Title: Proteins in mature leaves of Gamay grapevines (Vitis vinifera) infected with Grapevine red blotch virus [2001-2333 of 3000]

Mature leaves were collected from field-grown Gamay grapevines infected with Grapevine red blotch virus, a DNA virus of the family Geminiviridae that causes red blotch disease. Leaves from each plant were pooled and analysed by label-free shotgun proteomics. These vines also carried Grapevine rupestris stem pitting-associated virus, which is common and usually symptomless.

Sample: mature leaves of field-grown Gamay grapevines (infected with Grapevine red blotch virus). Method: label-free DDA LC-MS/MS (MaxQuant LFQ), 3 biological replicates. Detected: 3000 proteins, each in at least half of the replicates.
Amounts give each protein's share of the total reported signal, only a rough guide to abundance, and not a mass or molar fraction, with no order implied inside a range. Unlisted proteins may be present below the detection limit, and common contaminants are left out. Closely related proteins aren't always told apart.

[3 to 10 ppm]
Gene name	Protein id	Description
Aox2	B2CKL9	Ubiquinol oxidase
APX	A9UFX7	Cytosolic ascorbate peroxidase
ARP1	A5BEH3	Auxin-repressed protein
CHS	P51090	Chalcone synthase
cul1	D7T6D9	Uncharacterized protein
DFR	P51110	Dihydroflavonol 4-reductase
F3H2	E3TBM5	Flavanone 3-hydroxylase 2
FLS5	A5BV11	Uncharacterized protein
g1	F6HLL8	glucan endo-1,3-beta-D-glucosidase
HIR	Q6YCG8	Putative hypersensitive-induced response protein
HT5	Q3L7K6	Hexose transporter
LBCY2	A5AR21	lycopene beta-cyclase
nad2	F6HEV2	Uncharacterized protein
ndhM	A7NVJ4	NAD(P)H-quinone oxidoreductase subunit M, chloroplastic
Q9S944	Q9S944	Vacuolar invertase 1, GIN1
rpoB	Q0ZJ28	DNA-directed RNA polymerase subunit beta
rps2	Q0ZJ31	Small ribosomal subunit protein uS2c
VITISV_001109	A5AQ98	glutathione transferase
VITISV_003027	A5BP77	15-hydroxyprostaglandin dehydrogenase [NAD(+)]
VITISV_012919	A5B7N6	FAS1 domain-containing protein
VITISV_015453	A5B5X9	RuvB-like helicase
VITISV_015517	A5AKX3	AAA+ ATPase domain-containing protein
VITISV_017541	A5ARX9	ABC transporter domain-containing protein
VITISV_017884	A5C1I3	AP complex subunit sigma
VITISV_018472	A5BBH9	Secretory carrier-associated membrane protein
VITISV_018795	A5BCM7	Mitochondrial pyruvate carrier
VITISV_022918	A5BI16	Protein proton gradient regulation 5, chloroplastic
VITISV_025237	A5BWT7	Protein kinase domain-containing protein
VITISV_027349	A5AXF8	Uncharacterized protein
VITISV_027707	A5AQG3	Bifunctional inhibitor/plant lipid transfer protein/seed storage helical domain-containing protein
VITISV_029393	A5AII4	Protein BOLA2
VITISV_030542	A5BD49	60S ribosomal protein L7a
VITISV_032133	A5BHU2	SEC1 family transport protein SLY1
VITISV_032501	A5AGJ0	EndoU domain-containing protein
VITISV_033907	A5AJ73	GS catalytic domain-containing protein
VITISV_033920	A5AVR2	NADH:flavin oxidoreductase/NADH oxidase N-terminal domain-containing protein
VITISV_034450	A5AXY1	Asparagine synthetase [glutamine-hydrolyzing]
VITISV_034556	A5AQ77	Xaa-Pro dipeptidyl-peptidase-like domain-containing protein
VITISV_035585	A5B926	Carbohydrate kinase PfkB domain-containing protein
VITISV_038292	A5AYZ9	Protein DETOXIFICATION
VITISV_039450	A5BW05	UspA domain-containing protein
VITISV_039485	A5B9R7	DNA/pantothenate metabolism flavoprotein C-terminal domain-containing protein
VITISV_039788	A5AQJ6	GOLD domain-containing protein
VITISV_040755	A5BYR5	Pentacotripeptide-repeat region of PRORP domain-containing protein
VITISV_040853	A5BG81	Short-chain dehydrogenase TIC 32, chloroplastic
VITISV_041117	A5BIT6	Cytochrome P450 704C1
VITISV_043885	A5BKQ7	protein-disulfide reductase
VIT_00s0203g00060	D7UDP6	PAP-specific phosphatase, mitochondrial
VIT_00s0204g00040	F6I786	Cupin type-2 domain-containing protein
VIT_00s0207g00240	F6I231	Tetratricopeptide SHNi-TPR domain-containing protein
VIT_00s0229g00030	F6I036	Protein transport protein sec16
VIT_00s0229g00110	F6I040	Agenet domain-containing protein
VIT_00s0304g00070	D7UE33	PLAT domain-containing protein
VIT_00s0338g00050	F6HU17	DSBA-like thioredoxin domain-containing protein
VIT_00s0566g00010	D7TS14	Thioredoxin-like protein AAED1, chloroplastic
VIT_01s0010g01810	F6HG16	Uncharacterized protein
VIT_01s0010g02290	D7TAL0	SHSP domain-containing protein
VIT_01s0011g00240	D7T9Y5	Carbohydrate kinase PfkB domain-containing protein
VIT_01s0011g00540	D7T9W2	Band 7 domain-containing protein
VIT_01s0011g00560	A5B3K2	Plasma membrane-associated cation-binding protein 1
VIT_01s0011g01050	F6HEY1	EGF-like calcium-binding domain-containing protein
VIT_01s0011g01660	A5BQJ0	Vesicle-associated membrane protein 726
VIT_01s0011g01730	D7T9K4	Protein phloem 2-like A9
VIT_01s0011g01900	F6HFS2	GST C-terminal domain-containing protein
VIT_01s0011g05230	A5BXZ0	C2 domain-containing protein
VIT_01s0011g06450	F6HF99	NADP-dependent oxidoreductase domain-containing protein
VIT_01s0011g06540	D7T8E1	Transmembrane 9 superfamily member
VIT_01s0026g00570	D7TNN1	Bet v I/Major latex protein domain-containing protein
VIT_01s0146g00270	D7U5Z9	Delta(3,5)-Delta(2,4)-dienoyl-CoA isomerase, peroxisomal
VIT_02s0012g00610	A5BJC2	Allyl alcohol dehydrogenase-like protein
VIT_02s0012g01090	F6HTA5	Smr domain-containing protein
VIT_02s0012g02660	F6HT17	PCI domain-containing protein
VIT_02s0025g00640	D7TV84	Reticulon-like protein
VIT_02s0025g01000	D7TVB7	V-type proton ATPase subunit E
VIT_02s0025g02160	D7TVM3	ABC transporter domain-containing protein
VIT_02s0025g02430	F6HU67	HpcH/HpaI aldolase/citrate lyase domain-containing protein
VIT_02s0025g02450	A5CBE3	Homer protein
VIT_02s0025g04750	F6HUJ6	Glyoxylate/hydroxypyruvate reductase HPR3
VIT_02s0033g00230	D7U3R3	DUF1995 domain-containing protein
VIT_02s0033g01370	D7U403	Urea-proton symporter DUR3
VIT_02s0033g01410	D7U407	Glycoside hydrolase family 31 N-terminal domain-containing protein
VIT_02s0154g00080	D7TN11	Monocopper oxidase-like protein SKU5
VIT_02s0241g00090	D7SX50	Prokaryotic-type class I peptide chain release factors domain-containing protein
VIT_03s0017g00680	D7TU58	UDP-glucuronate decarboxylase
VIT_03s0038g00330	D7U656	Uncharacterized protein
VIT_03s0038g02500	A5C7K8	SKP1-like protein
VIT_03s0063g02060	D7TPX5	Phospholipase A-2-activating protein
VIT_03s0091g00970	D7SXP2	ADP-ribosylation factor-like protein 8a
VIT_03s0180g00010	F6I5Z3	Cysteine protease
VIT_03s0180g00020	F6I5Z2	Phosphatidylinositol 3,4,5-trisphosphate 3-phosphatase and protein-tyrosine-phosphatase PTEN2A
VIT_04s0008g00200	D7STH1	tryptophan--tRNA ligase
VIT_04s0008g00680	D7STL2	CXXC motif containing zinc binding protein
VIT_04s0008g00810	A5AY31	Mitochondrial ATP synthase subunit G protein
VIT_04s0008g02640	D7SU33	Plastid lipid-associated protein/fibrillin conserved domain-containing protein
VIT_04s0008g03210	A5BHR2	Lachrymatory-factor synthase
VIT_04s0008g03370	D7SUA2	Transcriptional regulatory protein
VIT_04s0008g04240	F6H3F7	2Fe-2S ferredoxin-type domain-containing protein
VIT_04s0008g04700	D7SUM0	Histone H2A
VIT_04s0008g06210	F6H3V9	Flotillin-like
VIT_04s0008g06220	D7SV08	Small ribosomal subunit protein uS17 N-terminal domain-containing protein
VIT_04s0008g06320	D7SV17	Protein MEMO1
VIT_04s0008g06720	F6H341	protein-serine/threonine phosphatase
VIT_04s0023g00160	D7SPT6	Flavin mononucleotide hydrolase 1, chloroplatic
VIT_04s0023g00310	D7SPS5	CBS domain-containing protein
VIT_04s0023g01540	F6GWX7	Acidic leucine-rich nuclear phosphoprotein 32-related protein
VIT_04s0043g00600	F6HI22	Stalled ribosome sensor GCN1-like N-terminal domain-containing protein
VIT_04s0043g00700	D7TDT3	SAP domain-containing protein
VIT_04s0044g01140	D7U4F5	RRM domain-containing protein
VIT_04s0044g01180	F6I0F3	AAA+ ATPase domain-containing protein
VIT_04s0044g01490	D7U4C7	3-methyl-2-oxobutanoate dehydrogenase (2-methylpropanoyl-transferring)
VIT_04s0159g00040	D7U187	Glutathione S-transferase 3, mitochondrial
VIT_05s0020g00720	A5CBM4	non-specific serine/threonine protein kinase
VIT_05s0020g00760	D7T688	Protein-serine/threonine kinase
VIT_05s0020g01470	F6HE70	Alanyl-transfer RNA synthetases family profile domain-containing protein
VIT_05s0020g01980	F6HDI1	Acyl carrier protein
VIT_05s0020g02150	D7T6L5	CHCH domain-containing protein
VIT_05s0020g02610	F6HDL1	CNNM transmembrane domain-containing protein
VIT_05s0020g02970	F6HDM7	RAN GTPase-activating protein 2
VIT_05s0020g03080	D7T6V1	Long-chain-fatty-acid--CoA ligase
VIT_05s0020g03710	F6HDR6	N-acetyltransferase domain-containing protein
VIT_05s0020g04150	D7T744	GOLD domain-containing protein
VIT_05s0020g04440	F6HDV8	Uncharacterized protein
VIT_05s0029g01200	F6GWJ1	methionine--tRNA ligase
VIT_05s0049g00470	D7SZD2	Electron transfer flavoprotein subunit beta
VIT_05s0051g00580	F6HS55	Inosine triphosphate pyrophosphatase
VIT_05s0077g00490	D7TZ60	Uncharacterized protein
VIT_05s0077g00550	F6H703	Beta-glucosidase-like SFR2, chloroplastic
VIT_05s0077g00940	F6H723	Phytochrome
VIT_05s0077g01230	F6H737	small monomeric GTPase
VIT_05s0077g01550	D7SY75	Bet v I/Major latex protein domain-containing protein
VIT_05s0077g01560	D7SY76	Bet v I/Major latex protein domain-containing protein
VIT_05s0094g00530	F6HB11	DUF4005 domain-containing protein
VIT_05s0094g00850	F6HB29	Phosphoinositide phosphatase SAC9
VIT_05s0102g00480	F6HYS8	RNA helicase
VIT_06s0004g01480	F6GUA6	Lipoxygenase
VIT_06s0004g04060	A5ARE0	Glutelin type-D 1
VIT_06s0004g05480	F6GUX9	Eukaryotic translation initiation factor 3 subunit G
VIT_06s0004g05890	F6GUV6	Neutral ceramidase
VIT_06s0004g06880	F6GUQ0	RanBD1 domain-containing protein
VIT_06s0004g06920	D7SJU7	CBM20 domain-containing protein
VIT_06s0009g02550	D7T1A7	Protein groES
VIT_06s0009g03170	D7T176	Rhodanese-like/PpiC domain-containing protein 12, chloroplastic
VIT_06s0061g00620	F6GW90	Salutaridine reductase
VIT_06s0080g00030	F6HHH7	NADP-dependent oxidoreductase domain-containing protein
VIT_06s0080g00280	D7TCW3	Probable sodium/metabolite cotransporter BASS4, chloroplastic
VIT_06s0080g01270	D7TCN5	MBD domain-containing protein
VIT_07s0005g00100	D7U260	Uncharacterized protein
VIT_07s0005g01220	A5BIW0	DnaJ protein ERDJ3B
VIT_07s0005g01250	A5AS62	Transmembrane protein 205
VIT_07s0005g02430	D7U2S2	ABC1 atypical kinase-like domain-containing protein
VIT_07s0005g03500	F6HZK8	Mitochondrial inner membrane protease subunit 2
VIT_07s0005g05850	D7U3G3	Uncharacterized protein
VIT_07s0031g00680	D7SVY1	red chlorophyll catabolite reductase
VIT_07s0031g02490	D7SWF2	Prenylcysteine lyase domain-containing protein
VIT_07s0104g00370	F6HQ64	Isoamylase 2, chloroplastic
VIT_07s0104g00840	F6HQ41	non-specific serine/threonine protein kinase
VIT_07s0104g01480	F6HQ08	Spermatogenesis-associated protein 20-like TRX domain-containing protein
VIT_07s0130g00140	D7TB23	Thioesterase domain-containing protein
VIT_07s0151g00490	A5C501	NADH dehydrogenase [ubiquinone] iron-sulfur protein 4, mitochondrial
VIT_07s0151g00750	E0CW02	Rhodanese domain-containing protein
VIT_07s0185g00170	D7TR93	Methyltransferase domain-containing protein
VIT_07s0191g00030	A5BGY6	Ras-related protein Rab11A
VIT_07s0191g00190	D7TRM4	GTP cyclohydrolase II domain-containing protein
VIT_08s0007g00010	F6HLG9	Arf-GAP domain-containing protein
VIT_08s0007g00060	F6HLE2	5-oxoprolinase
VIT_08s0007g00770	F6HL82	MalT-like TPR region domain-containing protein
VIT_08s0007g01670	A5C3V1	60S ribosomal protein L35a-1
VIT_08s0007g02030	D7TH97	Amino acid transporter transmembrane domain-containing protein
VIT_08s0007g03270	F6HKL4	Heme-binding-like protein, chloroplastic
VIT_08s0007g03340	F6HKK9	Ribosomal protein
VIT_08s0007g04750	D7TIU0	Ras-related protein RABE1c
VIT_08s0007g05410	D7TIM8	Cystathionine beta-lyase, chloroplastic
VIT_08s0007g05550	D7TIL6	Mitochondrial fission 1 protein
VIT_08s0032g00840	A5BUI1	Sucrose-phosphatase
VIT_08s0040g00470	A5B473	Calmodulin
VIT_08s0040g01470	F6HR50	Glycosyltransferase
VIT_08s0040g01910	D7TQK9	V-type proton ATPase subunit G
VIT_08s0056g00500	F6HMT2	Uncharacterized protein
VIT_08s0056g01270	D7TL44	Peptidase M50 domain-containing protein
VIT_08s0058g00820	D7SR32	Uncharacterized protein
VIT_08s0105g00310	D7SY10	Rhodanese domain-containing protein
VIT_09s0002g00910	F6HXU7	Exocyst subunit Exo70 family protein
VIT_09s0002g02150	D7U001	Histone-binding protein RBBP4-like N-terminal domain-containing protein
VIT_09s0002g02500	D7U032	Ubiquitin carboxyl-terminal hydrolase
VIT_09s0002g04190	D7U0H0	Cytochrome c-type biogenesis protein
VIT_09s0002g05110	F6HX39	Integrase catalytic domain-containing protein
VIT_09s0002g06460	D7U0Z4	DNA/RNA-binding protein Alba-like domain-containing protein
VIT_09s0054g00370	D7SS40	alpha-1,2-Mannosidase
VIT_10s0003g00360	F6HM42	Uncharacterized protein
VIT_10s0003g01100	F6HM87	Senescence-specific cysteine protease SAG39
VIT_10s0003g03300	D7TK50	DUF538 domain-containing protein
VIT_10s0003g03510	D7TK67	Calcyclin-binding protein
VIT_10s0003g04540	F6HLW9	Cationic amino acid transporter C-terminal domain-containing protein
VIT_10s0003g04630	D7TKH5	Serine/threonine-protein phosphatase 6 regulatory subunit 2
VIT_10s0003g05770	D7TKS1	C-factor
VIT_10s0116g00210	A5BGG6	Plant UBX domain-containing protein 4
VIT_10s0116g00390	F6H7K1	Pyruvate, phosphate dikinase regulatory protein, chloroplastic
VIT_11s0016g00450	D7TC95	Eukaryotic translation initiation factor 3 subunit K
VIT_11s0016g00870	D7TCD4	Strictosidine synthase conserved region domain-containing protein
VIT_11s0016g01720	F6HGV4	threonine synthase
VIT_11s0016g01770	D7TCL2	mitogen-activated protein kinase kinase
VIT_11s0016g02090	D7TB67	Serine aminopeptidase S33 domain-containing protein
VIT_11s0016g02910	D7TBE3	Acid phosphatase 1
VIT_11s0016g03820	F6HH17	signal peptidase I
VIT_11s0016g04320	D7TBS5	Nudix hydrolase domain-containing protein
VIT_11s0016g04710	D7TBW1	Serine-threonine kinase receptor-associated protein
VIT_11s0037g00210	F6HYJ2	Transmembrane 9 superfamily member
VIT_11s0037g00330	D7U1C3	Nucleoid-associated protein, chloroplastic
VIT_11s0037g00570	F6HYK9	Spermidine hydroxycinnamoyl transferase
VIT_11s0052g00880	F6GXH0	NADPH--cytochrome P450 reductase
VIT_11s0065g00150	F6H9N8	Starch synthase, chloroplastic/amyloplastic
VIT_11s0118g00630	D7T4Z8	Protein CHLORORESPIRATORY REDUCTION 6, chloroplastic
VIT_11s0206g00130	A5BHS0	VAMP-like protein YKT61
VIT_12s0028g00410	F6HRD4	PPM-type phosphatase domain-containing protein
VIT_12s0028g00630	F6H599	persulfide dioxygenase
VIT_12s0028g01090	E0CU01	Reticulon-like protein
VIT_12s0028g03310	A5C319	protein-serine/threonine phosphatase
VIT_12s0034g01370	F6H966	Protein RETICULATA-related 1, chloroplastic
VIT_12s0034g02230	F6H932	UDP-glucose:glycoprotein glucosyltransferase
VIT_12s0035g00770	D7TGV2	NIF system FeS cluster assembly NifU C-terminal domain-containing protein
VIT_12s0055g00480	D7ST93	Amine oxidase domain-containing protein
VIT_12s0057g01250	D7TD93	SET domain-containing protein
VIT_12s0059g02020	F6HIH9	glutamate formimidoyltransferase
VIT_12s0059g02150	D7TEL2	Aconitate hydratase
VIT_12s0121g00010	F6I6Q6	Large ribosomal subunit protein uL29c
VIT_12s0142g00090	F6HNY8	ribose-phosphate diphosphokinase
VIT_12s0142g00400	F6HRB7	P-type ATPase A domain-containing protein
VIT_12s0142g00670	F6HP06	RNA helicase
VIT_13s0019g00840	A5BIN1	UDP-glucuronate decarboxylase
VIT_13s0019g02850	F6HNQ6	SHSP domain-containing protein
VIT_13s0019g04300	A5C9G0	60S ribosomal protein L12
VIT_13s0019g04680	A5BW15	Ras-related protein RABF1
VIT_13s0019g05360	D7TM15	K Homology domain-containing protein
VIT_13s0047g01160	D7TF52	60S ribosomal protein L13
VIT_13s0067g00180	D7T4T3	hydroxyacylglutathione hydrolase
VIT_13s0067g01710	F6HC61	S1 motif domain-containing protein
VIT_13s0067g02060	D7T4I1	Lipoyl-binding domain-containing protein
VIT_13s0067g02210	P93798	Alpha-soluble NSF attachment protein
VIT_13s0067g02640	D7T4E7	Alpha-galactosidase
VIT_13s0074g00230	F6I5U7	Uncharacterized protein
VIT_13s0101g00410	D7TNZ0	Vesicle-associated membrane protein 727
VIT_13s0106g00620	F6HVQ1	Scaffold protein Nfu/NifU N-terminal domain-containing protein
VIT_13s0139g00170	F6HVE9	Uridine 5'-monophosphate synthase
VIT_13s0156g00320	A5AP98	C3H1-type domain-containing protein
VIT_13s0175g00050	D7UDS4	SHSP domain-containing protein
VIT_14s0006g01790	F6HSM0	Beta-glucosidase 44
VIT_14s0006g02820	F6HSR9	Mannose-6-phosphate isomerase
VIT_14s0030g02170	A5ALV6	EF-hand domain-containing protein
VIT_14s0060g00110	F6I4J3	glutamate--tRNA ligase
VIT_14s0060g00900	F6I4U2	DUF538 domain-containing protein
VIT_14s0060g01510	D7UA03	Importin subunit alpha
VIT_14s0060g02430	F6I4K9	PsbP C-terminal domain-containing protein
VIT_14s0066g00060	F6HV86	Protein SIEVE ELEMENT OCCLUSION B
VIT_14s0066g00610	F6HUV7	Titin-like
VIT_14s0066g01380	F6HV00	Photosystem I assembly factor PSA3, chloroplastic
VIT_14s0068g01730	D7SVM8	ABC transporter domain-containing protein
VIT_14s0081g00500	F6HVJ1	H15 domain-containing protein
VIT_14s0083g00300	D7SMH1	Transmembrane protein 33-like
VIT_14s0108g00440	F6H5R4	Tubulin alpha chain
VIT_14s0108g01140	F6H5V7	GOLD domain-containing protein
VIT_14s0108g01440	D7SXI2	T4P13.26 protein
VIT_14s0128g00480	D7U206	Eukaryotic translation initiation factor 3 subunit J
VIT_14s0171g00230	F6I5K6	Transcription termination factor MTERF5, chloroplastic
VIT_14s0171g00270	D7UBF1	COP9 signalosome complex subunit 3
VIT_15s0021g01160	D7SM13	RRM domain-containing protein
VIT_15s0021g01660	D7SLX8	Plasma membrane ATPase
VIT_15s0021g02260	F6GV75	Plastid lipid-associated protein/fibrillin conserved domain-containing protein
VIT_15s0021g02520	D7SLR9	Uncharacterized protein
VIT_15s0046g01010	F6I6B9	ATP-dependent RNA helicase
VIT_15s0046g01210	F6I6A7	Glycosyltransferase
VIT_15s0046g01940	F6I664	Mechanosensitive ion channel MscS domain-containing protein
VIT_15s0046g02010	A5AD40	Mitogen-activated protein kinase
VIT_15s0046g02110	A5AFM5	Late embryogenesis abundant protein Lea14-A
VIT_15s0046g02390	F6I640	Major facilitator superfamily (MFS) profile domain-containing protein
VIT_15s0048g00360	F6I398	3-phosphoshikimate 1-carboxyvinyltransferase
VIT_15s0048g00460	F6I393	Pectinesterase inhibitor domain-containing protein
VIT_15s0048g00800	F6I376	SEC7 domain-containing protein
VIT_15s0048g00870	D7U7S8	AT-hook motif nuclear-localized protein
VIT_16s0013g00610	F6I2M2	Protein mago nashi-like 2
VIT_16s0022g00510	A5AFX4	23.6 kDa heat shock protein, mitochondrial
VIT_16s0039g00700	D7T7F2	Maltose excess protein 1-like, chloroplastic
VIT_16s0039g00990	F6HEA5	glutathione transferase
VIT_16s0039g01820	D7T7M9	Protein kinase domain-containing protein
VIT_16s0039g02550	F6HEH4	Late embryogenesis abundant protein
VIT_16s0050g00610	E0CV06	60S ribosomal protein L36
VIT_16s0050g00880	F6H6E9	Uncharacterized protein
VIT_16s0098g00850	F6H775	Caffeic acid 3-O-methyltransferase
VIT_16s0100g00370	F6HP70	valine--tRNA ligase
VIT_16s0100g01280	A5C997	Cytochrome b5 heme-binding domain-containing protein
VIT_17s0000g00290	D7SH72	Alpha-mannosidase
VIT_17s0000g00980	D7SH25	60S ribosomal protein L7a
VIT_17s0000g01720	F6GST1	Nucleolar protein 56
VIT_17s0000g01780	A5AH05	Mitochondrial pyruvate carrier
VIT_17s0000g01850	F6GSS7	S1 motif domain-containing protein
VIT_17s0000g02320	D7SJB8	Prostaglandin E synthase 2
VIT_17s0000g04010	D7SIW5	Actin-related protein 4
VIT_17s0000g04540	F6GTG3	phosphopyruvate hydratase
VIT_17s0000g09690	D7SHF0	Protein-L-isoaspartate O-methyltransferase
VIT_17s0053g00600	F6HVT9	Uncharacterized protein
VIT_17s0053g01010	D7TXT9	TFIIB-type domain-containing protein
VIT_18s0001g00470	E0CQT6	L-ascorbate oxidase-like
VIT_18s0001g01180	F6H0F0	TOM1-like protein 4
VIT_18s0001g01620	F6HJC4	ABC1 atypical kinase-like domain-containing protein
VIT_18s0001g01830	F6H0I3	NAD(+) kinase
VIT_18s0001g02600	F6HJE6	S1 motif domain-containing protein
VIT_18s0001g03580	E0CRB0	Ubiquitin-fold modifier 1
VIT_18s0001g07060	F6H101	Phosphoribosylaminoimidazole-succinocarboxamide synthase, chloroplastic
VIT_18s0001g07230	F6H112	Protein CutA, chloroplastic
VIT_18s0001g08270	E0CNV4	Amino acid transporter transmembrane domain-containing protein
VIT_18s0001g08630	E0CNY5	DUF3054 domain-containing protein
VIT_18s0001g10800	F6H008	Alpha/beta hydrolase fold-3 domain-containing protein
VIT_18s0001g12540	E0CQD4	Maf-like protein
VIT_18s0001g13340	A5B1B3	Purple acid phosphatase
VIT_18s0001g13630	A5ANS5	V-type proton ATPase proteolipid subunit
VIT_18s0001g14360	F6H1L2	Tubulin beta chain
VIT_18s0001g15600	E0CQP3	Vacuolar protein sorting-associated protein 45-like
VIT_18s0075g00210	D7SRI7	Thioredoxin domain-containing protein
VIT_18s0089g01240	F6GVW6	CLP protease regulatory subunit CLPX3, mitochondrial
VIT_18s0122g00620	D7UDF7	NAD-dependent epimerase/dehydratase domain-containing protein
VIT_18s0122g00880	D7UDD6	Outer envelope pore protein 21, chloroplastic
VIT_18s0122g00900	D7UDD4	Peptidylprolyl isomerase
VIT_19s0014g00290	F6H2K4	UDP-glucose 4,6-dehydratase
VIT_19s0014g01570	A5ADJ5	RRM domain-containing protein
VIT_19s0014g02230	E0CSG3	Small ribosomal subunit protein bS20c
VIT_19s0014g02370	E0CSH4	3-hydroxybutyryl-CoA dehydrogenase
VIT_19s0014g02770	F6H249	RING-type E3 ubiquitin transferase
VIT_19s0015g00470	D7UAH0	threonine--tRNA ligase
VIT_19s0015g01200	D7UAN9	EF-hand domain-containing protein
VIT_19s0085g00040	D7T0Y4	Ubiquitin-like domain-containing protein
VIT_19s0085g01150	D7T0Z7	Isocitrate dehydrogenase
VIT_19s0090g01030	F6HES7	aspartate carbamoyltransferase
VIT_19s0090g01300	F6HET8	t-SNARE coiled-coil homology domain-containing protein
VIT_19s0135g00060	F6H5J5	persulfide dioxygenase